Title: Actin, alpha cardiac muscle 1 (Actc1), Mus musculus [P68033]

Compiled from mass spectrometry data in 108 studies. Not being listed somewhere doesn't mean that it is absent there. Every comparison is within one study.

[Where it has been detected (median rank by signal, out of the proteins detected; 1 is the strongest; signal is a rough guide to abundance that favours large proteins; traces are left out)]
• left ventricle  #3 of 4800 (3 studies, 1 to 19)
• cardiomyocytes  #4 of 5500 (3 studies, 2 to 2700)
• heart infarct border zone  #3 of 2900 (1 study)
• heart  #4 of 3000 (18 studies, middle half 2 to 24)
• left atrium  #6 of 5500 (1 study)
• right atrium  #6 of 5500 (1 study)
• right ventricle  #6 of 5000 (2 studies, 1 to 11)
• heart left ventricle  #6 of 2900 (4 studies, 2 to 2000)
• late 1-cell embryo  #19 of 5200 (2 studies, 18 to 20)
• MII oocytes  #20 of 5200 (2 studies, 18 to 23)
• late 2-cell embryo  #20 of 5200 (2 studies, 17 to 24)
• rectus femoris muscle  #21 of 2700 (1 study)
• AML cells  #52 of 5600 (1 study)
• quadriceps muscle  #46 of 4200 (2 studies, 1 to 91)
• lung tumor  #58 of 4400 (1 study)
• thymus  #52 of 3500 (1 study)
• spermatocytes  #83 of 7000 (1 study)
• spermatogonia  #100 of 7300 (1 study)
• cortico-hippocampal neurons  #73 of 3800 (1 study)
• neural progenitor cells  #65 of 2400 (1 study)
• head  #100 of 5800 (1 study)
• embryo head  #160 of 7400 (1 study)
• round spermatids  #170 of 7000 (1 study)
• muscle  #140 of 3500 (2 studies, 18 to 260)
• epididymal white adipose tissue  #170 of 4400 (3 studies, 82 to 240)
• fetal liver HSPCs  #160 of 3800 (1 study)
• cecal contents (microbial community with Mus musculus)  #120 of 1800 (1 study)
• bronchoalveolar lavage fluid  #150 of 1900 (2 studies, 25 to 280)
• cortex  #250 of 2900 (2 studies, 66 to 440)
• prefrontal cortex  #490 of 5500 (2 studies, 160 to 820)
• lens fiber cells  #320 of 2300 (1 study)
• lens  #410 of 3200 (1 study)
• skeletal muscle fibers  #320 of 1800 (1 study)
• colon epithelium (Mus musculus with Citrobacter rodentium)  #670 of 6300 (1 study)
• Hoxb8-FL cells  #460 of 2600 (1 study)
• soleus muscle  #470 of 2700 (3 studies, 13 to 500)
• embryo  #680 of 5400 (2 studies, 18 to 1300)
• blood serum  #290 of 660 (2 studies, 160 to 420)
• ML-1 cells  #970 of 7100 (1 study)
• cerebrospinal fluid  #560 of 2200 (1 study)
• amniotic fluid  #330 of 530 (1 study)
• pancreas  #2100 of 7900 (1 study)
• diaphragm  #2000 of 6100 (1 study)
• primary myoblasts  #1700 of 4100 (1 study)
• thalamus  #2800 of 8800 (1 study)
• embryonic fibroblasts  #3600 of 6500 (2 studies, 2300 to 4900)
• cecal microbiota (microbial community with Mus musculus)  #4100 of 5900 (1 study)
• B16-F10 cells  #5100 of 7400 (1 study)
• fibroblasts  #5500 of 7900 (1 study)

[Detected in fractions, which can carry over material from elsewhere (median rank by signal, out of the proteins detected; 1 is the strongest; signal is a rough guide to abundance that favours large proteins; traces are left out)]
• heart, decellularized extracellular matrix  #5 of 2600 (1 study)
• C2C12 cells, extracellular vesicles  #3 of 540 (1 study)
• skeletal muscle, cytosol  #15 of 1500 (1 study)
• heart, membranes  #30 of 3800 (2 studies, 6 to 53)
• hippocampus, soluble fraction  #48 of 1500 (1 study)
• brain, myelin  #62 of 600 (2 studies, 55 to 68)
• MC3T3-E1 osteoblasts, extracellular vesicles  #65 of 650 (1 study)
• brain, mitochondria  #170 of 3100 (1 study)
• heart, mitochondria  #97 of 890 (5 studies, 24 to 190)
• GT1-7 cells, mitochondria  #240 of 3400 (1 study)
• forebrain excitatory neurons, nucleus  #190 of 2100 (1 study)
• skeletal muscle, mitochondria  #140 of 1000 (1 study)
• pancreas, soluble fraction  #290 of 4000 (1 study)
• keratinocytes, culture medium  #84 of 330 (1 study)
• T-cell blasts, T-cell immunological synaptosomes  #280 of 3300 (1 study)
• 4T1 cells, extracellular vesicles  #200 of 1100 (1 study)
• bone marrow neutrophils, neutrophil extracellular traps  #440 of 4600 (1 study)
• embryonic fibroblasts, cytoplasm  #390 of 2000 (1 study)
• C2C12 myotubes, culture medium  #310 of 1200 (1 study)
• embryonic stem cells, nucleus  #580 of 3100 (1 study)
• GT1-7 cells, light organelle pellet  #780 of 3500 (1 study)
• cerebellum, synaptic membranes  #840 of 3000 (1 study)
• bone marrow neutrophils, neutrophil extracellular traps (Mus musculus with SFTS virus)  #1200 of 4200 (1 study)

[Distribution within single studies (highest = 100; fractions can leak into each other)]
• spleen 100, thymus 92, lung 85, kidney 34
• kidney 100, brain 57, liver 50

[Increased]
• day 17 vs day 15, in amniotic fluid of mouse fetuses: 3.2-fold (n=3)
• day 17 vs day 11, in amniotic fluid of mouse fetuses: 5.8-fold (n=3)
• 12 days after Trypanosoma brucei brucei infection vs before infection, in control Black mice, in blood plasma of C57BL/6 (Black) mice: 1.9-fold (n=3)
• 12 days after Trypanosoma brucei brucei infection vs before infection, in haptoglobin-knockout mice, in blood plasma of haptoglobin-knockout mice: 1.9-fold (n=3)
• LPS (48 h) vs unchallenged, wild type mice, in bronchoalveolar lavage fluid of mice: 3.2-fold
• LPS (48 h) vs unchallenged, mannose receptor knockout mice, in bronchoalveolar lavage fluid of mice: 3.8-fold
• myotubes (72-96 h of differentiation) vs myoblasts (0-24 h of differentiation), in C2C12 mouse myoblast cultures: 7.1-fold (n=2)
• C. rodentium-attached vs non-attached cells, wild-type infection at 6 dpi, in EpCAM+ colonic epithelial cells sorted from distal colon of C57BL/6 mice: 3.9-fold (n=3)
• C. rodentium-attached vs non-attached cells, CRM12 infection at 6 dpi, in EpCAM+ colonic epithelial cells sorted from distal colon of C57BL/6 mice: 3.4-fold (n=3)
• postnatal day 5 vs day 2, in oocytes isolated from mouse ovaries: 1.8-fold (n=6)
• ERK inhibitor (24 h) vs DMSO, in primary myoblasts isolated from mouse gastrocnemius muscle and expanded in culture: 6.1-fold (n=3)
• round spermatids vs late diplotene spermatocytes, in sorted male germ cells from mouse testis: 2.7-fold (n=3)

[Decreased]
• TLR9 ligand added vs none, in wild-type B cells stimulated with anti-IgM and anti-CD40, in splenic CD23+ B cells from mice, purified and stimulated in vitro: 1.4-fold (n=4)
• heterozygous Chchd10 mutant knock-in vs wild type, in heart tissue of mice: 1.5-fold (n=4)
• Tfam knockout vs control, in Percoll-purified mitochondria from hearts of mice: 1.9-fold (n=2)
• Lrpprc knockout vs control, in Percoll-purified mitochondria from hearts of mice: 2.6-fold (n=3)
• Lrpprc knockout vs control at 7 weeks of age, in Percoll-purified mitochondria from hearts of mice: 2-fold (n=4)
• LPS (6 h) vs untreated, in immortalized mouse macrophages (wild type): 2.1-fold (n=3)
• DEN-induced tumor vs saline-treated liver, in mitochondria isolated from liver of adult C3H/HeJ mice: 1.5-fold (n=8)
• old vs young mice, both on ad libitum diet, in skeletal muscle of mice: 3.8-fold (n=3)

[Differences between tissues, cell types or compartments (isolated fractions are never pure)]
• kidney vs brain, in Mus musculus: 1.7-fold higher (n=2)
• lung vs kidney, in Mus musculus: 2.3-fold higher (n=3)
• pDC vs cDC1, in Mus musculus: 1.8-fold lower (n=4)
• exosomes vs parental cell lysate, in Mus musculus T-cell blasts: 53-fold lower (n=3)
• TIS vs parental cell lysate, in Mus musculus T-cell blasts: 10-fold lower (n=3)
• exosomes vs parental cell lysate, in Mus musculus T-cell blasts: 2.6-fold higher (n=3)